== Multimerin 2 (MMRN2) in Bos taurus ==

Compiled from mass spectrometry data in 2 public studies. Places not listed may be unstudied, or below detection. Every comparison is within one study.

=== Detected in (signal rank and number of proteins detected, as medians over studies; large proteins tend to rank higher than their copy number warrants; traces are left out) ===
  kidney — #2600 of 5200 (1 study)

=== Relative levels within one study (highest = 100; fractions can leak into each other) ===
  endometrium decellularized extracellular matrix 100, oviduct decellularized extracellular matrix 67, ovarian medulla decellularized extracellular matrix 43, ovarian cortex decellularized extracellular matrix 15

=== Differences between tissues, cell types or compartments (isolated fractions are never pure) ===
  Bos taurus decellularized extracellular matrix | ovarian cortex vs ovarian medulla | 2.4x lower (n=10)